== PF41 (Merozoite surface protein P41), Plasmodium falciparum [Q8I1Y0] ==

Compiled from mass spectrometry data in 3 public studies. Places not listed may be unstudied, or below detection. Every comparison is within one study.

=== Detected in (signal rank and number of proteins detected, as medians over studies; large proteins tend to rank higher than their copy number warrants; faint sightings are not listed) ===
- cultured cells	no. 1500 of 3800 (2 studies)
- asexual blood stage (Plasmodium falciparum with Homo sapiens)	no. 2300 of 5900 (1 study)
- gametocytes	no. 2100 of 4300 (1 study)

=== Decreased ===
- DPL deletion vs wild type, day 9 [Plasmodium falciparum IGP2 gametocytes in cultured human red blood cells]: 1.6× (n=4)